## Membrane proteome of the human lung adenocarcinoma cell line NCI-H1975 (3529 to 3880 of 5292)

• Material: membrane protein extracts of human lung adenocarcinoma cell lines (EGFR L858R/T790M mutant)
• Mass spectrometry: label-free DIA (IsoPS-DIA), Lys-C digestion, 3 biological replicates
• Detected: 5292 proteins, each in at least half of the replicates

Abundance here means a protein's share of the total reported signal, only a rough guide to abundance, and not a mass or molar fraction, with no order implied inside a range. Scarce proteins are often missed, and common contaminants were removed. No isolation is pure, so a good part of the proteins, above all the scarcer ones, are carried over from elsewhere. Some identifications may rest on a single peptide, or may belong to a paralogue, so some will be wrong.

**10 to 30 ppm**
gene	accession	protein_name	annotated_in
AATF	Q9NY61	Protein AATF	nucleus and nucleolus
ABCB10	Q9NRK6	ATP-binding cassette sub-family B member 10, mitochondrial	mitochondrion
ABCB8	Q9NUT2	Mitochondrial potassium channel ATP-binding subunit	mitochondrion
ABCD2	Q9UBJ2	ATP-binding cassette sub-family D member 2	peroxisome
ACSS1	Q9NUB1	Acetyl-coenzyme A synthetase 2-like, mitochondrial	mitochondrion
ACVR1	Q04771	Activin receptor type-1	membrane
ADD1	P35611	Alpha-adducin	cytoplasm and cytoskeleton
ADGRL2	O95490	Adhesion G protein-coupled receptor L2	postsynaptic cell membrane
AGL	P35573	Glycogen debranching enzyme	cytoplasm
AGPAT5	Q9NUQ2	1-acyl-sn-glycerol-3-phosphate acyltransferase epsilon	endoplasmic reticulum and nucleus
AHR	P35869	Aryl hydrocarbon receptor	cytoplasm and nucleus
AK3	Q9UIJ7	GTP:AMP phosphotransferase AK3, mitochondrial	mitochondrion
AKAP8L	Q9ULX6	A-kinase anchor protein 8-like	nucleus and pml body
ALDH2	P05091	Aldehyde dehydrogenase, mitochondrial	mitochondrion
ALS2	Q96Q42	Alsin	
ANKH	Q9HCJ1	Mineralization regulator ANKH	cell membrane
APLP2	Q06481	Amyloid beta precursor like protein 2	cell membrane and nucleus
APRT	P07741	Adenine phosphoribosyltransferase	cytoplasm
ARFGAP1	Q8N6T3	ADP-ribosylation factor GTPase-activating protein 1	cytoplasm and Golgi
ARFRP1	Q13795	ADP-ribosylation factor-related protein 1	Golgi
ARHGAP29	Q52LW3	Rho GTPase-activating protein 29	
ARHGEF28	Q8N1W1	Rho guanine nucleotide exchange factor 28	cytoplasm and cell membrane
ARRDC1	Q8N5I2	Arrestin domain-containing protein 1	cell membrane
ATRN	O75882	Attractin	cell membrane and secreted
BANF1	O75531	Barrier-to-autointegration factor	nucleus and chromosome
BCKDHB	P21953	2-oxoisovalerate dehydrogenase subunit beta, mitochondrial	mitochondrion
BTAF1	O14981	TATA-binding protein-associated factor 172	nucleus
BTN2A1	Q7KYR7	Butyrophilin subfamily 2 member A1	membrane
BYSL	Q13895	Bystin	cytoplasm and nucleus
C3orf33	Q6P1S2	Protein C3orf33	membrane and secreted
C6orf132	Q5T0Z8	Uncharacterized protein C6orf132	
CA9	Q16790	Carbonic anhydrase 9	nucleus and nucleolus
CACNA2D1	P54289	Voltage-dependent calcium channel subunit alpha-2/delta-1	membrane and cell membrane
CD2BP2	O95400	CD2 antigen cytoplasmic tail-binding protein 2	cytoplasm and nucleus
CD99	P14209	CD99 antigen	membrane
CD99L2	Q8TCZ2	CD99 antigen-like protein 2	cell membrane and cell junction
CDIPT	O14735	CDP-diacylglycerol--inositol 3-phosphatidyltransferase	endoplasmic reticulum and cell membrane
CDK5RAP3	Q96JB5	CDK5 regulatory subunit-associated protein 3	endoplasmic reticulum and cytoplasm
CDKAL1	Q5VV42	Threonylcarbamoyladenosine tRNA methylthiotransferase	endoplasmic reticulum
CEP250	Q9BV73	Centrosome-associated protein CEP250	cytoplasm and perinuclear region
CEP55	Q53EZ4	Centrosomal protein of 55 kDa	cytoplasm and cytoskeleton
CHMP2A	O43633	Charged multivesicular body protein 2a	late endosome membrane and nucleus
CHSY1	Q86X52	Chondroitin sulfate synthase 1	Golgi and secreted
CHTOP	Q9Y3Y2	Chromatin target of PRMT1 protein	nucleus and nucleolus
CHUK	O15111	Inhibitor of nuclear factor kappa-B kinase subunit alpha	cytoplasm and nucleus
CLDN7	O95471	Claudin-7	cell membrane and basolateral cell membrane
CLSTN1	O94985	Calsyntenin-1	postsynaptic cell membrane and endoplasmic reticulum
CLTB	P09497	Clathrin light chain B	cytoplasmic vesicle membrane and membrane
CNNM2	Q9H8M5	Metal transporter CNNM2	cell membrane
CNOT10	Q9H9A5	CCR4-NOT transcription complex subunit 10	cytoplasm and nucleus
COG4	Q9H9E3	Conserved oligomeric Golgi complex subunit 4	cytoplasm and cytosol
COPS5	Q92905	COP9 signalosome complex subunit 5	cytoplasm and cytosol
COX11	Q9Y6N1	Cytochrome c oxidase assembly protein COX11, mitochondrial	mitochondrion
COX5A	P20674	Cytochrome c oxidase subunit 5A, mitochondrial	mitochondrion
CRYZ	Q08257	Quinone oxidoreductase	cytoplasm
CSRP1	P21291	Cysteine and glycine-rich protein 1	nucleus
CTSS	P25774	Cathepsin S	lysosome and secreted
CWC25	Q9NXE8	Pre-mRNA-splicing factor CWC25 homolog	nucleus
CYBC1	Q9BQA9	Cytochrome b-245 chaperone 1	endoplasmic reticulum
DAPK1	P53355	Death-associated protein kinase 1	cytoplasm and cytoskeleton
DBT	P11182	Lipoamide acyltransferase component of branched-chain alpha-keto acid dehydrogenase complex, mitochondrial	mitochondrion
DCAF8	Q5TAQ9	DDB1- and CUL4-associated factor 8	nucleus and cytoplasm
DCK	P27707	Deoxycytidine kinase	nucleus
DCLK1	O15075	Serine/threonine-protein kinase DCLK1	
DCUN1D5	Q9BTE7	DCN1-like protein 5	nucleus and cytoplasm
DDX55	Q8NHQ9	ATP-dependent RNA helicase DDX55	nucleus and nucleoplasm
DDX60L	Q5H9U9	Probable ATP-dependent RNA helicase DDX60-like	
DERA	Q9Y315	Deoxyribose-phosphate aldolase	cytoplasm and cytoplasmic granule
DICER1	Q9UPY3	Endoribonuclease Dicer	cytoplasm and perinuclear region
DIPK2A	Q8NDZ4	Divergent protein kinase domain 2A	cytoplasmic vesicle and copi-coated vesicle
DNAJB12	Q9NXW2	DnaJ homolog subfamily B member 12	endoplasmic reticulum and nucleus
DNAJC1	Q96KC8	DnaJ homolog subfamily C member 1	endoplasmic reticulum and nucleus
DNPEP	Q9ULA0	Aspartyl aminopeptidase	cytoplasm
DPP9	Q86TI2	Dipeptidyl peptidase 9	cytoplasm and cytosol
DSC2	Q02487	Desmocollin-2	cell membrane and cell junction
DTX3L	Q8TDB6	E3 ubiquitin-protein ligase DTX3L	cytoplasm and nucleus
ECI1	P42126	Enoyl-CoA delta isomerase 1, mitochondrial	mitochondrion
EFL1	Q7Z2Z2	Elongation factor-like GTPase 1	
EHBP1	Q8NDI1	EH domain-binding protein 1	cytoplasm and membrane
EIF2AK3	Q9NZJ5	Eukaryotic translation initiation factor 2-alpha kinase 3	endoplasmic reticulum
ELMOD2	Q8IZ81	ELMO domain-containing protein 2	
EMC8	O43402	ER membrane protein complex subunit 8	endoplasmic reticulum
ENDOG	Q14249	Endonuclease G, mitochondrial	mitochondrion
EPB41	P11171	Protein 4.1	cytoplasm and cytoskeleton
EPB41L3	Q9Y2J2	Band 4.1-like protein 3	cytoplasm and cytoskeleton
ESRP1	Q6NXG1	Epithelial splicing regulatory protein 1	nucleus
FADS2	O95864	Acyl-CoA 6-desaturase	endoplasmic reticulum
FAM114A2	Q9NRY5	Protein FAM114A2	
FAM120B	Q96EK7	Constitutive coactivator of peroxisome proliferator-activated receptor gamma	nucleus
FAM171A1	Q5VUB5	Protein FAM171A1	cell membrane
FAM210B	Q96KR6	Protein FAM210B, mitochondrial	mitochondrion
FAM91A1	Q658Y4	Protein FAM91A1	Golgi and cytoplasmic vesicle
FDXR	P22570	NADPH:adrenodoxin oxidoreductase, mitochondrial	mitochondrion
FHIP2A	Q5W0V3	FHF complex subunit HOOK interacting protein 2A	
FSTL1	Q12841	Follistatin-related protein 1	secreted
FUCA2	Q9BTY2	Plasma alpha-L-fucosidase	secreted
G3BP1	Q13283	Ras GTPase-activating protein-binding protein 1	cytoplasm and cytosol
GATM	P50440	Glycine amidinotransferase, mitochondrial	mitochondrion and cytoplasm
GCAT	O75600	2-amino-3-ketobutyrate coenzyme A ligase, mitochondrial	mitochondrion and nucleus
GET4	Q7L5D6	Golgi to ER traffic protein 4 homolog	cytoplasm and cytosol
GGCX	P38435	Vitamin K-dependent gamma-carboxylase	endoplasmic reticulum
GIT2	Q14161	ARF GTPase-activating protein GIT2	
GK	P32189	Glycerol kinase	mitochondrion and nucleus
GM2A	P17900	Ganglioside GM2 activator	lysosome
GOLGA3	Q08378	Golgin subfamily A member 3	cytoplasm and Golgi
GORASP1	Q9BQQ3	Golgi reassembly-stacking protein 1	Golgi and endoplasmic reticulum
GORASP2	Q9H8Y8	Golgi reassembly-stacking protein 2	Golgi and endoplasmic reticulum
GPR108	Q9NPR9	Protein GPR108	Golgi
GRN	P28799	Progranulin	secreted and lysosome
GTF2F2	P13984	General transcription factor IIF subunit 2	nucleus
H1-3	P16402	Histone H1.3	nucleus and chromosome
HACL1	Q9UJ83	2-hydroxyacyl-CoA lyase 1	peroxisome
HAUS2	Q9NVX0	HAUS augmin-like complex subunit 2	cytoplasm and cytoskeleton
HEXA	P06865	Beta-hexosaminidase subunit alpha	lysosome
HEXIM1	O94992	Protein HEXIM1	nucleus and cytoplasm
HINT2	Q9BX68	Adenosine 5'-monophosphoramidase HINT2	mitochondrion
HMGB2	P26583	High mobility group protein B2	nucleus and chromosome
HS6ST2	Q96MM7	Heparan-sulfate 6-O-sulfotransferase 2	membrane
HTT	P42858	Huntingtin	cytoplasm and nucleus
IDO1	P14902	Indoleamine 2,3-dioxygenase 1	cytoplasm and cytosol
IFT122	Q9HBG6	Intraflagellar transport protein 122 homolog	cell projection and cilium
IL1R1	P14778	Interleukin-1 receptor type 1	membrane and cell membrane
IQSEC1	Q6DN90	IQ motif and SEC7 domain-containing protein 1	cytoplasm and nucleus
ITGB2	P05107	Integrin beta-2	cell membrane and membrane raft
IVL	P07476	Involucrin	cytoplasm
KDF1	Q8NAX2	Keratinocyte differentiation factor 1	cytoplasm and cell junction
L3MBTL2	Q969R5	Lethal(3)malignant brain tumor-like protein 2	nucleus
LAD1	O00515	Ladinin-1	secreted and extracellular space
LAMTOR3	Q9UHA4	Ragulator complex protein LAMTOR3	late endosome membrane
LEMD2	Q8NC56	LEM domain-containing protein 2	nucleus and cytoplasm
LIMCH1	Q9UPQ0	LIM and calponin homology domains-containing protein 1	cytoplasm and cytoskeleton
LIN7A	O14910	Protein lin-7 homolog A	cell membrane and basolateral cell membrane
LMBR1	Q8WVP7	Limb region 1 protein homolog	membrane
LRATD2	Q96KN1	Protein LRATD2	
LRCH2	Q5VUJ6	Leucine-rich repeat and calponin homology domain-containing protein 2	
LRP5	O75197	Low-density lipoprotein receptor-related protein 5	membrane and endoplasmic reticulum
LRRFIP2	Q9Y608	Leucine-rich repeat flightless-interacting protein 2	
LSM4	Q9Y4Z0	U6 snRNA-associated Sm-like protein LSm4	nucleus
LUC7L3	O95232	Luc7-like protein 3	nucleus
LYPLA2	O95372	Acyl-protein thioesterase 2	cytoplasm
M6PR	P20645	Cation-dependent mannose-6-phosphate receptor	lysosome
MAD2L2	Q9UI95	Mitotic spindle assembly checkpoint protein MAD2B	nucleus and cytoplasm
MAGI1	Q96QZ7	Membrane-associated guanylate kinase, WW and PDZ domain-containing protein 1	cell junction and tight junction
MANEAL	Q5VSG8	Glycoprotein endo-alpha-1,2-mannosidase-like protein	Golgi
MAP2K3	P46734	Dual specificity mitogen-activated protein kinase kinase 3	
MAP3K4	Q9Y6R4	Mitogen-activated protein kinase kinase kinase 4	cytoplasm and perinuclear region
MARCHF6	O60337	E3 ubiquitin-protein ligase MARCHF6	endoplasmic reticulum
MARF1	Q9Y4F3	Meiosis regulator and mRNA stability factor 1	peroxisome
MBLAC2	Q68D91	Acyl-coenzyme A thioesterase MBLAC2	endoplasmic reticulum and cell membrane
ME3	Q16798	NADP-dependent malic enzyme, mitochondrial	mitochondrion
MECP2	P51608	Methyl-CpG-binding protein 2	nucleus
MEGF9	Q9H1U4	Multiple epidermal growth factor-like domains protein 9	membrane
MGA	Q8IWI9	MAX gene-associated protein	nucleus
MMGT1	Q8N4V1	ER membrane protein complex subunit 5	endoplasmic reticulum and Golgi
MPHOSPH10	O00566	U3 small nucleolar ribonucleoprotein protein MPP10	nucleus and nucleolus
MRPL1	Q9BYD6	Large ribosomal subunit protein uL1m	mitochondrion
MRPL13	Q9BYD1	Large ribosomal subunit protein uL13m	mitochondrion
MRPL38	Q96DV4	Large ribosomal subunit protein mL38	mitochondrion
MRPL40	Q9NQ50	Large ribosomal subunit protein mL40	mitochondrion
MRPS35	P82673	Small ribosomal subunit protein mS35	mitochondrion
MTFR1	Q15390	Mitochondrial fission regulator 1	mitochondrion
MTPAP	Q9NVV4	Poly(A) RNA polymerase, mitochondrial	cytoplasm and mitochondrion
MXRA7	P84157	Matrix-remodeling-associated protein 7	membrane
MYL6B	P14649	Myosin light chain 6B	
NAE1	Q13564	NEDD8-activating enzyme E1 regulatory subunit	cell membrane
NBN	O60934	Nibrin	nucleus and chromosome
NDC1	Q9BTX1	Nucleoporin NDC1	nucleus and nuclear pore complex
NDC80	O14777	Kinetochore protein NDC80 homolog	nucleus and chromosome
NDST2	P52849	Bifunctional heparan sulfate N-deacetylase/N-sulfotransferase 2	Golgi
NDUFA8	P51970	NADH dehydrogenase [ubiquinone] 1 alpha subcomplex subunit 8	mitochondrion
NDUFS1	P28331	NADH-ubiquinone oxidoreductase 75 kDa subunit, mitochondrial	mitochondrion
NDUFV1	P49821	NADH dehydrogenase [ubiquinone] flavoprotein 1, mitochondrial	mitochondrion
NEPRO	Q6NW34	Nucleolus and neural progenitor protein	nucleus and nucleolus
NFXL1	Q6ZNB6	NF-X1-type zinc finger protein NFXL1	membrane
NIPBL	Q6KC79	Nipped-B-like protein	nucleus and chromosome
NLRP9	Q7RTR0	NACHT, LRR and PYD domains-containing protein 9	cytoplasm and inflammasome
NMD3	Q96D46	60S ribosomal export protein NMD3	cytoplasm and nucleus
NT5DC2	Q9H857	5'-nucleotidase domain-containing protein 2	cytoplasm
NUB1	Q9Y5A7	NEDD8 ultimate buster 1	nucleus
NUF2	Q9BZD4	Kinetochore protein Nuf2	nucleus and chromosome
NUMB	P49757	Protein numb homolog	cell membrane and endosome membrane
NUP88	Q99567	Nuclear pore complex protein Nup88	nucleus and nuclear pore complex
NXN	Q6DKJ4	Nucleoredoxin	cytoplasm and cytosol
OCIAD1	Q9NX40	OCIA domain-containing protein 1	endosome
OCRL	Q01968	Inositol polyphosphate 5-phosphatase OCRL	cytoplasmic vesicle and phagosome membrane
OGFOD3	Q6PK18	2-oxoglutarate and iron-dependent oxygenase domain-containing protein 3	membrane
OSBPL5	Q9H0X9	Oxysterol-binding protein-related protein 5	endoplasmic reticulum
PAF1	Q8N7H5	RNA polymerase II-associated factor 1 homolog	nucleus
PALS1	Q8N3R9	Protein PALS1	Golgi and cell membrane
PARK7	Q99497	Parkinson disease protein 7	cell membrane and cytoplasm
PC	P11498	Pyruvate carboxylase, mitochondrial	mitochondrion
PCED1B	Q96HM7	PC-esterase domain-containing protein 1B	
PDE5A	O76074	cGMP-specific 3',5'-cyclic phosphodiesterase	
PDK3	Q15120	[Pyruvate dehydrogenase (acetyl-transferring)] kinase isozyme 3, mitochondrial	mitochondrion
PDP1	Q9P0J1	[Pyruvate dehydrogenase [acetyl-transferring]]-phosphatase 1, mitochondrial	mitochondrion
PEG10	Q86TG7	Retrotransposon-derived protein PEG10	extracellular vesicle membrane and cytoplasm
PEPD	P12955	Xaa-Pro dipeptidase	
PET100	P0DJ07	Protein PET100 homolog, mitochondrial	membrane and mitochondrion
PEX14	O75381	Peroxisomal membrane protein PEX14	peroxisome
PFDN1	O60925	Prefoldin subunit 1	
PIGA	P37287	Phosphatidylinositol N-acetylglucosaminyltransferase subunit A	endoplasmic reticulum
PIGO	Q8TEQ8	GPI ethanolamine phosphate transferase 3, catalytic subunit	endoplasmic reticulum
PIK3C2A	O00443	Phosphatidylinositol 4-phosphate 3-kinase C2 domain-containing subunit alpha	cell membrane and cytoplasmic vesicle
PLA2G4C	Q9UP65	Cytosolic phospholipase A2 gamma	cell membrane and endoplasmic reticulum
PLAU	P00749	Urokinase-type plasminogen activator	secreted
PLIN2	Q99541	Perilipin-2	membrane and lipid droplet
PLIN3	O60664	Perilipin-3	lipid droplet and endosome membrane
PMM2	O15305	Phosphomannomutase 2	cytoplasm
PNPLA6	Q8IY17	Patatin-like phospholipase domain-containing protein 6	endoplasmic reticulum
POC5	Q8NA72	Centrosomal protein POC5	cytoplasm and cytoskeleton
POFUT1	Q9H488	GDP-fucose protein O-fucosyltransferase 1	endoplasmic reticulum
POLDIP3	Q9BY77	Polymerase delta-interacting protein 3	nucleus and cytoplasm
PON3	Q15166	Serum paraoxonase/lactonase 3	secreted and extracellular space
PPIH	O43447	Peptidyl-prolyl cis-trans isomerase H	nucleus and cytoplasm
PPIP5K2	O43314	Inositol hexakisphosphate and diphosphoinositol-pentakisphosphate kinase 2	cytoplasm and cytosol
PPME1	Q9Y570	Protein phosphatase methylesterase 1	
PPP2CA	P67775	Serine/threonine-protein phosphatase 2A catalytic subunit alpha isoform	cytoplasm and nucleus
PRIM2	P49643	DNA primase large subunit	
PRKAB1	Q9Y478	5'-AMP-activated protein kinase subunit beta-1	
PRODH	O43272	Proline dehydrogenase 1, mitochondrial	mitochondrion
PRRC1	Q96M27	Protein PRRC1	Golgi and cytoplasm
PRSS8	Q16651	Prostasin	cell membrane and secreted
PTCD1	O75127	Pentatricopeptide repeat-containing protein 1, mitochondrial	mitochondrion
PTGES	O14684	Prostaglandin E synthase	membrane and cytoplasm
PTGR1	Q14914	Prostaglandin reductase 1	cytoplasm
PTMA	P06454	Prothymosin alpha	nucleus
PTPA	Q15257	Serine/threonine-protein phosphatase 2A activator	cytoplasm and nucleus
PXN	P49023	Paxillin	cytoplasm and cytoskeleton
RAB17	Q9H0T7	Ras-related protein Rab-17	recycling endosome membrane and melanosome
RAB39B	Q96DA2	Ras-related protein Rab-39B	cell membrane and cytoplasmic vesicle membrane
RABGAP1	Q9Y3P9	Rab GTPase-activating protein 1	cytoplasm and cytosol
RB1CC1	Q8TDY2	RB1-inducible coiled-coil protein 1	nucleus and cytoplasm
RBKS	Q9H477	Ribokinase	cytoplasm and nucleus
RCC1L	Q96I51	RCC1-like G exchanging factor-like protein	mitochondrion
RDH10	Q8IZV5	Retinol dehydrogenase 10	microsome membrane and endoplasmic reticulum
RFTN1	Q14699	Raftlin	cell membrane and cytoplasm
RHBDD2	Q6NTF9	Rhomboid domain-containing protein 2	Golgi
RIPK4	P57078	Receptor-interacting serine/threonine-protein kinase 4	cytoplasm and membrane
RNF114	Q9Y508	E3 ubiquitin-protein ligase RNF114	cytoplasm and nucleus
RPL36AL	Q969Q0	Ribosomal protein eL42-like	cytoplasm
RPS28	P62857	Small ribosomal subunit protein eS28	cytoplasm and cytosol
RRAGA	Q7L523	Ras-related GTP-binding protein A	cytoplasm and nucleus
RRP8	O43159	Ribosomal RNA-processing protein 8	nucleus and nucleolus
RRP9	O43818	U3 small nucleolar RNA-interacting protein 2	nucleus and nucleolus
RSU1	Q15404	Ras suppressor protein 1	
RTN4IP1	Q8WWV3	NAD(P)H oxidoreductase RTN4IP1, mitochondrial	mitochondrion
SAE1	Q9UBE0	SUMO-activating enzyme subunit 1	nucleus
SAMD9	Q5K651	Sterile alpha motif domain-containing protein 9	cytoplasm
SART3	Q15020	Spliceosome associated factor 3, U4/U6 recycling protein	nucleus and nucleoplasm
SDR16C5	Q8N3Y7	Epidermal retinol dehydrogenase 2	endoplasmic reticulum
SDR39U1	Q9NRG7	Epimerase family protein SDR39U1	
SEC14L1	Q92503	SEC14-like protein 1	cytoplasm and Golgi
SEC16A	O15027	Protein transport protein Sec16A	endoplasmic reticulum and Golgi
SEH1L	Q96EE3	Nucleoporin SEH1	chromosome and centromere
SENP3	Q9H4L4	Sentrin-specific protease 3	nucleus and nucleolus
SEPTIN5	Q99719	Septin-5	cytoplasm and cytoskeleton
SERP2/SERP1	Q8N6R1	Stress-associated endoplasmic reticulum protein 2	membrane and endoplasmic reticulum
SF3B5	Q9BWJ5	Splicing factor 3B subunit 5	nucleus
SIPA1L1	O43166	Signal-induced proliferation-associated 1-like protein 1	cytoplasm and cytoskeleton
SLC25A16	P16260	Solute carrier family 25 member 16	mitochondrion
SLC26A11	Q86WA9	Sodium-independent sulfate anion transporter	cell membrane and lysosome
SLC30A5	Q8TAD4	Proton-coupled zinc antiporter SLC30A5	Golgi and cytoplasmic vesicle
SLC4A11	Q8NBS3	Solute carrier family 4 member 11	cell membrane and basolateral cell membrane
SLC5A6	Q9Y289	Sodium-dependent multivitamin transporter	cell membrane and apical cell membrane
SLC8B1	Q6J4K2	Mitochondrial sodium/calcium exchanger protein	mitochondrion
SMC6	Q96SB8	Structural maintenance of chromosomes protein 6	nucleus and chromosome
SMG6	Q86US8	Telomerase-binding protein EST1A	nucleus and nucleolus
SMPD4	Q9NXE4	Sphingomyelin phosphodiesterase 4	endoplasmic reticulum and Golgi
SMURF2	Q9HAU4	E3 ubiquitin-protein ligase SMURF2	nucleus and cytoplasm
SNRPB2	P08579	U2 small nuclear ribonucleoprotein B''	nucleus
SNX7	Q9UNH6	Sorting nexin-7	early endosome membrane
SORCS2	Q96PQ0	VPS10 domain-containing receptor SorCS2	cell membrane and cell projection
SORL1	Q92673	Sortilin-related receptor	Golgi and endosome membrane
SPPL2B	Q8TCT7	Signal peptide peptidase-like 2B	cell membrane and Golgi
SPTBN2	O15020	Spectrin beta chain, non-erythrocytic 2	cytoplasm and cytoskeleton
SRP19	P09132	Signal recognition particle 19 kDa protein	cytoplasm and nucleus
ST7	Q9NRC1	Suppressor of tumorigenicity 7 protein	membrane
STAMBP	O95630	STAM-binding protein	nucleus and membrane
STAT5B	P51692	Signal transducer and activator of transcription 5B	cytoplasm and nucleus
STIM2	Q9P246	Stromal interaction molecule 2	endoplasmic reticulum
STK25	O00506	Serine/threonine-protein kinase 25	cytoplasm and Golgi
STMN3	Q9NZ72	Stathmin-3	Golgi and cell projection
STX11	O75558	Syntaxin-11	membrane and Golgi
STX18	Q9P2W9	Syntaxin-18	endoplasmic reticulum and Golgi
SUPV3L1	Q8IYB8	ATP-dependent RNA helicase SUPV3L1, mitochondrial	nucleus and mitochondrion
SVIL	O95425	Supervillin	cell membrane and cytoplasm
SYVN1	Q86TM6	E3 ubiquitin-protein ligase synoviolin	endoplasmic reticulum
TADA1	Q96BN2	Transcriptional adapter 1	nucleus
TARBP2	Q15633	RISC-loading complex subunit TARBP2	cytoplasm and perinuclear region
TBC1D10B	Q4KMP7	TBC1 domain family member 10B	cytoplasm and cell membrane
TBC1D20	Q96BZ9	TBC1 domain family member 20	membrane
TBC1D8B	Q0IIM8	TBC1 domain family member 8B	cytoplasm and cytosol
TC2N	Q8N9U0	Tandem C2 domains nuclear protein	nucleus
TEX10	Q9NXF1	Testis-expressed protein 10	nucleus and nucleoplasm
TEX264	Q9Y6I9	Testis-expressed protein 264	endoplasmic reticulum and cytoplasmic vesicle
TFIP11	Q9UBB9	Tuftelin-interacting protein 11	cytoplasm and nucleus
THOC5	Q13769	THO complex subunit 5	nucleus and cytoplasm
THOC7	Q6I9Y2	THO complex subunit 7	cytoplasm and nucleus
THOP1	P52888	Thimet oligopeptidase	cytoplasm
TIA1	P31483	Cytotoxic granule associated RNA binding protein TIA1	nucleus and cytoplasm
TMCC1	O94876	Transmembrane and coiled-coil domains protein 1	endoplasmic reticulum
TMED8	Q6PL24	Protein TMED8	
TMEM120A	Q9BXJ8	Transmembrane protein 120A	cell membrane and nucleus
TMEM126B	Q8IUX1	Complex I assembly factor TMEM126B, mitochondrial	mitochondrion
TMEM181	Q9P2C4	Transmembrane protein 181	membrane
TMPRSS4	Q9NRS4	Transmembrane protease serine 4	cell membrane and secreted
TMT1B	Q6UX53	Thiol S-methyltransferase TMT1B	endoplasmic reticulum and lipid droplet
TOE1	Q96GM8	Target of EGR1 protein 1	nucleus and nucleolus
TOMM40L	Q969M1	Mitochondrial import receptor subunit TOM40B	mitochondrion
TOR3A	Q9H497	Torsin-3A	cytoplasm and endoplasmic reticulum
TPD52L1	Q16890	Tumor protein D53	
TRAPPC11	Q7Z392	Trafficking protein particle complex subunit 11	Golgi
TRIM26	Q12899	Tripartite motif-containing protein 26	cytoplasm and nucleus
TRPM4	Q8TD43	Transient receptor potential cation channel subfamily M member 4	cell membrane and endoplasmic reticulum
TRPM7	Q96QT4	Transient receptor potential cation channel subfamily M member 7	cell membrane and cytoplasmic vesicle membrane
TRPV2	Q9Y5S1	Transient receptor potential cation channel subfamily V member 2	cell membrane and cytoplasm
TSC2	P49815	Tuberin	lysosome and cytoplasm
TTC13	Q8NBP0	Tetratricopeptide repeat protein 13	
TTF1	Q15361	Transcription termination factor 1	nucleus and nucleolus
TUSC3	Q13454	Dolichyl-diphosphooligosaccharide--protein glycosyltransferase subunit TUSC3	endoplasmic reticulum
TXLNG	Q9NUQ3	Gamma-taxilin	nucleus and cytoplasm
UAP1	Q16222	UDP-N-acetylhexosamine pyrophosphorylase	cytoplasm and cytosol
UBAC2	Q8NBM4	Ubiquitin-associated domain-containing protein 2	endoplasmic reticulum
UBQLN1	Q9UMX0	Ubiquilin-1	cytoplasm and nucleus
UBR5	O95071	E3 ubiquitin-protein ligase UBR5	nucleus and cytoplasm
UCHL5	Q9Y5K5	Ubiquitin carboxyl-terminal hydrolase isozyme L5	cytoplasm and nucleus
UFC1	Q9Y3C8	Ubiquitin-fold modifier-conjugating enzyme 1	
USP43	Q70EL4	Ubiquitin carboxyl-terminal hydrolase 43	
USP47	Q96K76	Ubiquitin carboxyl-terminal hydrolase 47	cytoplasm
USP54	Q70EL1	Ubiquitin carboxyl-terminal hydrolase 54	
UTP11	Q9Y3A2	Probable U3 small nucleolar RNA-associated protein 11	nucleus and nucleolus
UTP18	Q9Y5J1	U3 small nucleolar RNA-associated protein 18 homolog	nucleus and nucleolus
UTP23	Q9BRU9	rRNA-processing protein UTP23 homolog	nucleus and nucleolus
UXS1	Q8NBZ7	UDP-glucuronic acid decarboxylase 1	Golgi
VAMP2/VAMP3	P63027	Vesicle-associated membrane protein 2	cytoplasmic vesicle and secretory vesicle
VAV2	P52735	Guanine nucleotide exchange factor VAV2	
VLDLR	P98155	Very low-density lipoprotein receptor	cell membrane and membrane
VPS11	Q9H270	Vacuolar protein sorting-associated protein 11 homolog	endosome and late endosome membrane
VPS33B	Q9H267	Vacuolar protein sorting-associated protein 33B	late endosome membrane and lysosome
WASF2	Q9Y6W5	Actin-binding protein WASF2	cytoplasm and cytoskeleton
WASHC2A	Q641Q2	WASH complex subunit 2A	early endosome membrane and cell membrane
WBP2	Q969T9	WW domain-binding protein 2	cytoplasm and nucleus
WDR12	Q9GZL7	Ribosome biogenesis protein WDR12	nucleus and nucleolus
WDR5	P61964	WD repeat-containing protein 5	nucleus
WFS1	O76024	Wolframin	endoplasmic reticulum and cytoplasmic vesicle
YIPF3	Q9GZM5	Protein YIPF3	cell membrane and cytoplasm
ZC3H11A	O75152	Zinc finger CCCH domain-containing protein 11A	nucleus
ZC3H15	Q8WU90	Zinc finger CCCH domain-containing protein 15	cytoplasm and nucleus
ZDHHC18	Q9NUE0	Palmitoyltransferase ZDHHC18	Golgi
ZMIZ2	Q8NF64	Zinc finger MIZ domain-containing protein 2	nucleus
ZNF185	O15231	Zinc finger protein 185	cytoplasm and cytoskeleton
ZNFX1	Q9P2E3	NFX1-type zinc finger-containing protein 1	mitochondrion and cytoplasm